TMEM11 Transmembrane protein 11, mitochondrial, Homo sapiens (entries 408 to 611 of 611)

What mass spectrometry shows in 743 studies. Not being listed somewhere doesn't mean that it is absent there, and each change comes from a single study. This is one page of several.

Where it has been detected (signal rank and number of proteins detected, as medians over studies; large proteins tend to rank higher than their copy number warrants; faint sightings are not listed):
enteroids  no. 4000 of 6300 (1 study)
iPSC-derived retinal pigment epithelium  no. 4400 of 7600 (1 study)
SKM-1 cells  no. 3900 of 6000 (1 study)
valve interstitial cells  no. 4400 of 7600 (1 study)
AMO-1 cells  no. 3700 of 5300 (1 study)
1321N1 cells  no. 5300 of 11000 (1 study)
hESC-derived organoids  no. 4300 of 7200 (1 study)
HUVEC-CS cells  no. 3900 of 5900 (1 study)
LS1034 cells  no. 4500 of 7900 (1 study)
embryonic stem cells  no. 4300 of 7200 (5 studies, 2500 to 4300)
SIG-M5 cells  no. 3900 of 5800 (1 study)
iPSC-derived neural cells  no. 4600 of 8300 (1 study)
SET-2 cells  no. 3900 of 5900 (1 study)
A673 cells  no. 3900 of 5900 (2 studies, 3500 to 4400)
MDA-MB-468 cells  no. 4800 of 8800 (2 studies, 3800 to 5800)
A375R cells  no. 3800 of 5600 (1 study)
Ishikawa cells  no. 4200 of 6800 (1 study)
GP2d cells  no. 4000 of 6200 (1 study)
BLM cells  no. 4500 of 7700 (1 study)
Ewing sarcoma xenograft tumors (Homo sapiens with Mus musculus)  no. 3900 of 5600 (1 study)
BJ-5ta cells  no. 4200 of 6400 (1 study)
urothelial cells (Homo sapiens with BK polyomavirus)  no. 4600 of 7500 (1 study)
cultured cancer cells  no. 4800 of 8300 (1 study)
hepatic stellate cells  no. 4200 of 6400 (1 study)
RS4;11 cells  no. 4000 of 5800 (1 study)
TIG-3 cells  no. 4300 of 6700 (1 study)
urothelial cells  no. 4600 of 7500 (1 study)
kidney tubulointerstitium  no. 4400 of 6800 (1 study)
kidney tubular epithelial cells  no. 5100 of 9200 (1 study)
NALM-6 cells  no. 4900 of 8100 (1 study)
osteosarcoma cells  no. 4600 of 7100 (1 study)
renal proximal tubular epithelial cells  no. 4700 of 7500 (1 study)
THP-1 macrophages (Homo sapiens with Vaccinia virus)  no. 4700 of 7200 (1 study)
renal proximal tubular epithelial cells (Homo sapiens with BK polyomavirus)  no. 4800 of 7500 (1 study)
iPSC-derived astrocytes (Homo sapiens with JC polyomavirus)  no. 4800 of 7600 (1 study)
H460 cells  no. 4500 of 6500 (1 study)
synovial membrane  no. 4600 of 7000 (1 study)
SNU-C5 cells (Homo sapiens with Escherichia coli)  no. 5400 of 9100 (1 study)
liver sinusoidal endothelial cells  no. 4700 of 6800 (1 study)
SNU-C5 cells  no. 5000 of 8000 (1 study)
MCF7 and T47D cells  no. 4900 of 7400 (1 study)
osteoblasts  no. 4800 of 7100 (1 study)
giant cell tumor of bone cells  no. 4800 of 7000 (1 study)
1BR3-hTERT cells  no. 5000 of 7400 (1 study)
NCI-H1568 cells  no. 4900 of 7200 (1 study)
HMy2.C1R cells  no. 5100 of 7700 (1 study)
cholangiocytes  no. 5100 of 7500 (1 study)
NCI-H929 cells  no. 5800 of 8500 (1 study)

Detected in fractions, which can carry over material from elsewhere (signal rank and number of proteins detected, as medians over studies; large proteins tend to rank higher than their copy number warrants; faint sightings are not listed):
IMR-90 cells, insoluble fraction  no. 140 of 7300 (1 study)
HCT116 cells, mitochondria  no. 420 of 2700 (1 study)
HEK293T cells, mitochondria  no. 440 of 2800 (3 studies, 400 to 640)
induced pluripotent stem cells, mitochondria-enriched membranes  no. 510 of 3300 (1 study)
HEK293 cells, mitochondria  no. 820 of 6900 (3 studies, 620 to 1200)
NCI-H358 tumoroids, extracellular matrix extract  no. 590 of 2500 (1 study)
HAP1 cells, mitochondria  no. 650 of 2700 (1 study)
Kelly cells, plasma membrane  no. 740 of 3400 (1 study)
glioblastoma cells, mitochondria-associated membranes  no. 1200 of 7500 (1 study)
U2OS cells, mitochondrial membranes  no. 820 of 3600 (1 study)
K562 cells, mitochondria  no. 830 of 3100 (1 study)
HEK293 cells, polysome fractions 9-10  no. 850 of 2900 (1 study)
U2OS cells, chromatin  no. 880 of 3100 (1 study)
SK-N-BE(2)-C cells, plasma membrane  no. 1100 of 4900 (1 study)
angular gyrus, sarkosyl-insoluble fraction  no. 1400 of 7500 (1 study)
foreskin fibroblasts, nucleus  no. 1100 of 4500 (1 study)
U2OS cells, mitochondria-enriched membranes  no. 1000 of 3900 (1 study)
SK-N-AS cells, plasma membrane  no. 1100 of 4400 (1 study)
HCT116 cells, nucleus  no. 1300 of 4700 (1 study)
IMR-5 cells, plasma membrane  no. 1300 of 4500 (1 study)
neuroblastoma xenograft, plasma membrane  no. 1300 of 4400 (1 study)
IMR-90 cells, soluble fraction  no. 1800 of 7100 (1 study)

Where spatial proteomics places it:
mitochondrion  U2OS cells, NCI-H1568 cells, NCI-H1975 cells, NCI-H2009 cells, NCI-H727 cells, Flp-In 293 cells, MRC-5 cells, fibroblasts, liver, HEK293 cells, SGBS adipocytes, THP-1 cells, iNeurons, iPSC-CMs, A549 cells

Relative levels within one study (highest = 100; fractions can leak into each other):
HCC1419 cells 100, MDA-MB-157 cells 83, MCF7 cells 77, T47D cells 74, down to HCC38 cells 52
HL-60 cells 100, NB4 cells 65, ML-2 cells 56, OCI-AML3 cells 50, down to MM6 cells 20
SK-MEL-3 cells 100, A375 cells 81, SK-MEL-1 cells 78, RPMI-7951 cells 64, down to G-361 cells 46
COG-LL-355h cells 100, COG-LL-394h cells 89, Kasumi-10 cells 80, COG-LL-402h cells 80, down to BE-13 cells 46
KYSE-270 cells 100, SU.86.86 cells 78, TT cells 75, COR-L24 cells 37
adipocytes 100, white adipose tissue 47, stromal vascular fraction 31
SNU-182 cells 100, HuH-1 cells 29, HLE cells 26, HLF cells 25, down to HuH-6 cells 16
SK-MEL-2 cells 100, NCI-H1975 cells 69, MCF7 cells 67, SK-MEL-147 cells 59, down to A431 cells 25
SNU-182 cells 100, HuH-1 cells 30, HLE cells 26, HLF cells 25, down to Huh-6 cells 16
astrocytes 100, GIN28 cells 87, GIN8 cells 77, GIN31 cells 47
astrocytes membranes 100, GIN28 cells membranes 79, GIN8 cells membranes 77, GIN31 cells membranes 42
NIH:OVCAR-3 cells 100, KURAMOCHI cells 77, A2780 cells 64, OVSAHO cells 49, down to SK-OV-3 cells 25
fractions of MDA-MB-231 cells: blebbisomes 100, motile vesicles 90, large extracellular vesicles 17, small extracellular vesicles 1

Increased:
human 22Rv1 prostate cancer cells; PeS-9 (4 µM, 48 h) vs DMSO vehicle: quantified only in PeS-9 48 h (n=3)
human A375 melanoma cells; riboflavin-deficient vs 1 µM riboflavin medium, 144 h: 1.5x (n=5)
human A375 melanoma cells; CR-1-31-B (10 nM, 36 h) vs DMSO: 1.5x (n=4)
human bone marrow-derived mesenchymal stromal cells expanded in culture; adipogenic differentiation (14 days) vs undifferentiated: 2.5x (n=5)
10-week cortical organoids differentiated from human induced pluripotent stem cells vs human induced pluripotent stem cells (UCLiOO017-A-1 line); cortical organoids (IDMA medium) vs undifferentiated iPSCs: 6x (n=3)
10-week cortical organoids differentiated from human induced pluripotent stem cells vs human induced pluripotent stem cells (UCLiOO017-A-1 line); cortical organoids (BrainPhys medium) vs undifferentiated iPSCs: 7.9x (n=3)
cultured human cells; STM METTL3 inhibitor vs DMSO: 1.4x (n=4)
human neocortex-derived neuroepithelial stem cell cultures; 60 days of differentiation vs undifferentiated stem cells: 2.1x (n=3)
human neocortex-derived neuroepithelial stem cell cultures; 90 days of differentiation vs undifferentiated stem cells: 2.3x (n=3)
human neocortex-derived neuroepithelial stem cell cultures; 120 days of differentiation vs undifferentiated stem cells: 2.7x (n=2)
adipocytes differentiated in culture from stromal vascular fraction cells of human subcutaneous adipose tissue; rosiglitazone vs solvent control: 2.2x (n=7)
human HCT-116 colon cancer cells; CB039 (24 h) vs DMSO: 1.7x (n=4)
human HEK293 wild-type cells; hypoxia (1% O2, 1 week) vs normoxia (21% O2): 1.7x (n=3)
human HEK293T cells; DMAC1 knockout vs wild type: 1.7x (n=3)
human HEK293T cells; NDUFA8 knockout vs wild type: 1.5x (n=3)
human HMC3 microglial cells; narciclasine (24 h) vs DMSO: 1.7x (n=3)
human HMC3 microglial cells; Torin2 (24 h) vs DMSO: 2.1x (n=3)
human Huh7 hepatoma cells; MERS-CoV infection (24 h) vs mock: 1.5x (n=3)
proliferative early-passage human IMR90 lung fibroblasts; Inflachromene (5 days) vs untreated: 1.8x (n=3)
H9 human embryonic stem cells differentiating into induced neurons by NGN2 induction; day 4 vs day 0 of neuronal differentiation: 1.4x (n=2)
H9 human embryonic stem cells differentiating into induced neurons by NGN2 induction; day 6 vs day 0 of neuronal differentiation: 1.6x (n=2)
H9 human embryonic stem cells differentiating into induced neurons by NGN2 induction; day 8 vs day 0 of neuronal differentiation: 1.6x (n=2)
H9 human embryonic stem cells differentiating into induced neurons by NGN2 induction; day 10 vs day 0 of neuronal differentiation: 1.7x (n=2)
H9 human embryonic stem cells differentiating into induced neurons by NGN2 induction; day 12 vs day 0 of neuronal differentiation: 2x (n=2)
human iPSC-derived NGN2-induced glial-free excitatory neurons (igNeurons) differentiated from iPSCs; day 40 neurons vs undifferentiated iPSCs: 2.9x (n=3)
human iPSC-derived cells carrying doxycycline-inducible NGN2, cultured feeder-free; day 7 of neuronal induction vs undifferentiated iPSCs: 1.9x (n=3)
human iPSC-derived cells carrying doxycycline-inducible NGN2, cultured feeder-free; day 14 of neuronal induction vs undifferentiated iPSCs: 2.3x (n=3)
human KOLF2.1J iPSCs differentiated into neurons in culture; day 7 of neuronal differentiation vs undifferentiated iPSCs: 2.3x (n=5)
human KOLF2.1J iPSCs differentiated into neurons in culture; day 10 of neuronal differentiation vs undifferentiated iPSCs: 2.3x (n=5)
human KOLF2.1J iPSCs differentiated into neurons in culture; day 14 of neuronal differentiation vs undifferentiated iPSCs: 3.2x (n=5)
human KOLF2.1J iPSCs differentiated into neurons in culture; day 21 of neuronal differentiation vs undifferentiated iPSCs: 3.3x (n=5)
human KOLF2.1J iPSCs differentiated into neurons in culture; day 28 of neuronal differentiation vs undifferentiated iPSCs: 2.9x (n=5)
human Ff-I01 iPSCs differentiated into hepatocyte-like cells in 2D culture; day 13 of differentiation vs day 0 iPSCs: 1.6x (n=3)
human Ff-I01 iPSCs differentiated into hepatocyte-like cells in 2D culture; day 17 of differentiation vs day 0 iPSCs: 3x (n=2)
human Ff-I01 iPSCs differentiated into hepatocyte-like cells in 2D culture; day 21 of differentiation vs day 0 iPSCs: 1.9x (n=3)
human K562 chronic myeloid leukemia cells and their imatinib-resistant derivative ImR; imatinib-resistant ImR vs parental K562, both drug-free: 3x (n=4)
immortalized human KM155C25 skeletal muscle satellite cells; differentiation day 1 (24 h) vs proliferating myoblasts (day -1): 1.4x (n=3)
immortalized human KM155C25 skeletal muscle satellite cells; differentiation day 2 (48 h) vs proliferating myoblasts (day -1): 1.3x (n=3)
immortalized human KM155C25 skeletal muscle satellite cells; differentiation day 3 (72 h) vs proliferating myoblasts (day -1): 1.4x (n=3)
immortalized human KM155C25 skeletal muscle satellite cells; differentiation day 4 (96 h) vs proliferating myoblasts (day -1): 1.4x (n=3)
human MCF7 breast cancer cells; tamoxifen-resistant (TAMR) vs parental, both serum-starved and unstimulated: 1.5x (n=3)
human MDA-MB-231 triple-negative breast cancer cells; cisplatin-resistant vs cisplatin-sensitive: 1.6x (n=3)
human PaTu-8902 pancreatic cancer cells; 500 nM brequinar (7 days) vs DMSO: 1.4x (n=3)
human PaTu-8902 pancreatic cancer cells; 5 uM brequinar (7 days) vs DMSO: 1.5x (n=3)
human PC3 cells; compound T (48 h) vs DMSO: 1.5x (n=3)
human ReNcell neural stem cells differentiated into neurons; day 18 vs day 0 of neuronal induction, 3D culture: 2x (n=2)
human SH-SY5Y neuroblastoma cells; FT671 vs DMSO, undifferentiated: 1.6x (n=3)
human SH-SY5Y neuroblastoma cells; retinoic acid in 10% FBS for 6 days vs undifferentiated: 1.6x (n=3)
human SH-SY5Y neuroblastoma cells; differentiation for 10 days vs undifferentiated, wild type: 1.6x (n=3)
PMA-differentiated human THP-1 macrophages; MVA infection (12 h) vs mock-infected (12 h): 1.6x (n=2)
PMA-differentiated human THP-1 macrophages; MVA infection with cytosine arabinoside (12 h) vs mock-infected (12 h): 1.5x (n=2)
PMA-differentiated human THP-1 macrophages vs human THP-1 cells; PMA-differentiated M0 macrophages vs undifferentiated THP-1 monocytes: 2.4x (n=3)
human VL-17A cells (HepG2 derivative overexpressing alcohol dehydrogenase and CYP2E1); 100 mM ethanol for 48 h vs untreated: 1.7x (n=5)
human WaGa Merkel cell carcinoma cells; TA shRNA knockdown vs no knockdown, both with doxycycline for 9 days: 1.7x (n=3)

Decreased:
human 22Rv1 prostate cancer cells vs human RWPE-1 benign prostate epithelial cells; 22Rv1 prostate cancer cells vs benign RWPE-1 cells, both in MEM: 1.9x (n=3)
primary B cells isolated from human peripheral blood and cultured; EBV infection (4 days) vs uninfected: 1.6x (n=3)
primary B cells isolated from human peripheral blood and cultured; EBV infection (7 days) vs uninfected: 1.7x (n=3)
primary B cells isolated from human peripheral blood and cultured; EBV infection (14 days) vs uninfected: 1.5x (n=3)
chromatin fraction of human BLaER1 cells; 24 h after induction vs uninduced, both DMSO vehicle: 2.2x (n=3)
engineered cardiac microtissues from human embryonic stem cell-derived cardiomyocytes and fibroblasts; hESC-macrophage engraftment vs no macrophages, day 3: 1.7x (n=7)
colorectal carcinoma tissue vs colorectal adenoma tissue; colorectal cancer vs adenoma: 2x (n=30)
patient-derived GNS166 glioma stem cells cultured as adherent neural stem cell cultures; 5 µM FRB44 vs untreated: 2x (n=4)
human HEK293 cells; MFN2 knockout vs wild type: 1.7x (n=5)
decellularized extracellular matrix deposited by iPSC-derived cardiac fibroblasts; pro-fibrotic conditions (no bFGF, higher seeding density) vs control (bFGF): 3x (n=3)
human LNCaP prostate cancer cells vs human RWPE-1 benign prostate epithelial cells; LNCaP prostate cancer cells vs benign RWPE-1 cells, both in MEM: 1.7x (n=3)
human MM.1S multiple myeloma cells; E14 (1 µM, 18 h) vs DMSO: 1.8x (n=4)
human OVCAR-8 ovarian cancer cells; ATG9A knockout vs sgGAL4 control: 1.9x (n=3)
human PC3 prostate cancer cells vs human RWPE-1 benign prostate epithelial cells; PC3 prostate cancer cells vs benign RWPE-1 cells, both in MEM: 2.6x (n=3)
human SK-N-BE2 neuroblastoma cells; VZV infection (30 h) vs uninfected: 1.5x (n=4)
human U251 glioblastoma cells under continuous temozolomide treatment; temozolomide for 6 days vs untreated: 1.9x (n=5)
chromatin fraction of human U2OS cells; H2O2 (60 min) vs untreated: 1.5x (n=4)
human VCaP prostate cancer cells after 2 days in hormone-deprived medium; 1 nM R1881 for 14 h vs DMSO: 1.6x (n=3)
tissue-engineered human veins; reconditioning with whole blood vs decellularized: 1.3x (n=15)

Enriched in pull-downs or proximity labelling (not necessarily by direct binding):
anti-HA pull-downs from human A375 melanoma cells; HA-EDEM2 pull-down vs empty vector pull-down: 14x (n=3)
streptavidin pull-downs of mitochondrial fractions from human cultured cells expressing TurboID (BF) fusions; NDUFA9 pull-down vs mitochondrial-targeted control, empty vector, DMSO: 2.2x (n=3)
streptavidin pull-downs of mitochondrial fractions from human cultured cells expressing TurboID (BF) fusions; ATP5A pull-down vs mitochondrial-targeted control, empty vector, DMSO: 2.1x (n=3)
streptavidin pull-downs of BioID-labelled proteins from human Flp-In T-REx 293 cells; UXT BioID vs EGFP BioID, starvation: 2x (n=3)
streptavidin pull-downs of biotinylated proteins from human HEK293 cells expressing BioID2 fusions; nsp1-BioID2 pull-down vs BioID2-HA control pull-down: quantified only in nsp1-BioID2 (n=2)
anti-FLAG pull-downs of mitochondria from human HEK293 Flp-In T-REx cells; FLAG-TOM20 pull-down vs control pull-down: 12x (n=4)
probe-labelled, click-enriched proteins from human HEK293T cells overexpressing ZDHHC7; ZDHHC7(L57G) vs wild-type ZDHHC7, both labelled with 20-Bz probe: quantified only in L57G mutant (n=4)
anti-FLAG pull-downs from mitochondria of human HEK293T cells; TOMM22-FLAG pull-down vs empty vector control: 13x (n=3)
anti-FLAG pull-downs from mitochondria of human HEK293T cells; TOMM22-FLAG pull-down vs empty vector pull-down: 11x (n=4)
anti-FLAG pull-downs from mitochondria of human HEK293T cells; TOMM22-FLAG pull-down vs empty vector pull-down, both after tBu-PhoX crosslinking: 18x (n=5)
anti-FLAG pull-downs from human HEK293T cells; RPL19-9xFLAG pull-down vs parental HEK293T pull-down: 2.5x (n=4)
anti-FLAG pull-downs from human HEK293T cells; RPS18-9xFLAG pull-down vs parental HEK293T pull-down: 2.3x (n=4)
GFP-Trap pull-downs from lentivirally transduced human HUVECs; mEGFP-SEC22B pull-down vs mEGFP alone pull-down: quantified only in SEC22B-GFP (n=3)
human Group 3 medulloblastoma cells; NDP52 IP vs control IP, both irradiated: 3x (n=3)
streptavidin pull-downs from human cells with doxycycline-induced NRAS Q61R expression after 14 days of senescence induction; 673A-MA probe pull-down vs DMSO no-probe control: 6.4x (n=4)
StcE E447D mucin pull-downs from human OVCAR-3 ovarian cancer cell lysate vs human OVCAR-3 ovarian cancer cell lysate; StcE E447D pull-down vs unenriched lysate: 22x (n=3)
APEX2 proximity-labelling streptavidin pull-downs from human U2OS Flp-In T-REx cells expressing mitochondria-anchored FRB-FIS1; APEX2-ULK1-K46I vs APEX2 alone, both tethered to mitochondria: 5.9x (n=3)

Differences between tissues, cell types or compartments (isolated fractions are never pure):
Homo sapiens; primary adipocytes vs stromal vascular fraction: 2.9x higher (n=7)
Homo sapiens CD4+ T cells; membrane/organelle fraction vs cytosol, resting cells: 5.2x higher (n=3)
cortical brain tissue of healthy adult humans; isolated cerebral vessels vs bulk cortical tissue: 2.5x higher (n=4)
Homo sapiens foreskin fibroblasts; nuclear vs cytoplasmic fraction, mock-infected: 2.9x higher (n=3)
Homo sapiens HEK293F cells; nuclear fraction vs cytoplasmic fraction: 3.8x higher (n=4)
Homo sapiens; hepatic stellate cells vs hepatocytes: 3.9x lower (n=3)
Homo sapiens; KURAMOCHI vs OVSAHO cells: 1.6x higher (n=6)
Homo sapiens; KURAMOCHI vs CAOV3 cells: 1.6x higher (n=6)
Homo sapiens; liver sinusoidal endothelial cells vs hepatocytes: 5.7x lower (n=3)
extracellular vesicles from human MDA-MB-231 breast cancer cells; MoVes vs small EVs: 120x higher (n=3)
Homo sapiens; hSYN1::dTomato+ neurons vs SOX2::EGFP+ progenitors at day 40: 1.5x higher (n=3)
Homo sapiens; hSYN1::dTomato+ neurons vs SOX2::EGFP+ progenitors at day 60: 1.4x higher (n=3)
Homo sapiens; hSYN1::dTomato+ neurons vs SOX2::EGFP+ progenitors at day 90: 1.5x higher (n=3)
Homo sapiens; hSYN1::dTomato+ neurons vs SOX2::EGFP+ progenitors at day 120: 1.3x higher (n=3)
Homo sapiens; ductal organoids vs exocrine tissue: 2.8x lower (n=2)
Homo sapiens; skull vs vertebra: 1.6x higher (n=15)
laser-microdissected formalin-fixed post-mortem human brain tissue; white matter vs cortex in control brain: 1.8x lower (n=3)

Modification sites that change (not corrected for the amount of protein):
S13 phosphorylation (P17152): human cardiac myocytes (HCM) in culture; 10% serum (10 min) vs untreated: 38x lower (n=4)
S13 phosphorylation (P17152): human HepG2 cells; 10% serum (10 min) vs untreated: 12x lower (n=4)
S13 phosphorylation (P17152): human RPE-1 retinal pigment epithelial cells; DYRK1A(WT)-SFB overexpression vs parental: 1.4x higher (n=4)
S13 phosphorylation (P17152): human RPE-1 retinal pigment epithelial cells; kinase-dead DYRK1A(K188R)-SFB vs wild-type DYRK1A-SFB overexpression: 1.3x lower (n=4)
S13 phosphorylation (P17152): human skin-derived mast cells cultured from skin; SCF (8 min) vs untreated: quantified only in SCF 8 min (n=3)
S13 phosphorylation (P17152): human skin-derived mast cells cultured from skin; SCF (30 min) vs untreated: quantified only in SCF 30 min (n=3)
S13 phosphorylation (P17152): human skin-derived mast cells cultured from foreskin tissue; SCF (8 min) vs untreated: quantified only in SCF 8 min (n=3)
S13 phosphorylation (P17152): human skin-derived mast cells cultured from foreskin tissue; SCF (30 min) vs untreated: quantified only in SCF 30 min (n=3)
S17 phosphorylation (P17152): human MM.1S multiple myeloma cells; 18 nM carfilzomib (24 h) vs DMSO: 4x lower (n=3)
S17 phosphorylation (P17152): human retinal pigment epithelial cells; USP7 inhibitor (2 h) vs untreated: 2.1x lower (n=3)
S17 phosphorylation (P17152): human retinal pigment epithelial cells; USP7 inhibitor (4 h) vs untreated: 2.4x lower (n=2)
S17 phosphorylation (P17152): human retinal pigment epithelial cells; okadaic acid vs untreated: 1.5x lower (n=3)
S17 phosphorylation (P17152): human RPE1 epithelial cells; DYRK1B-SFB overexpression (doxycycline, 36 h) vs DYRK1B control line: 2x higher (n=2)